# 5573395 (Mitochondrial-processing peptidase subunit alpha) in Aedes aegypti

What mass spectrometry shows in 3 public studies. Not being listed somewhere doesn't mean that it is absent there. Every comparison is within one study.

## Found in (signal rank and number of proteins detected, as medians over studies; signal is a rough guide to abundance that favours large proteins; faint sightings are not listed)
  embryo (Aedes aegypti with Wolbachia pipientis)  no. 400 of 1000 (1 study)
  Aag-2 cells (Aedes aegypti with Chikungunya virus)  no. 570 of 1300 (1 study)
  midgut  no. 860 of 2900 (1 study)
  Aag-2 cells  no. 630 of 1400 (1 study)
  testis (Aedes aegypti with Wolbachia pipientis)  no. 880 of 2400 (1 study)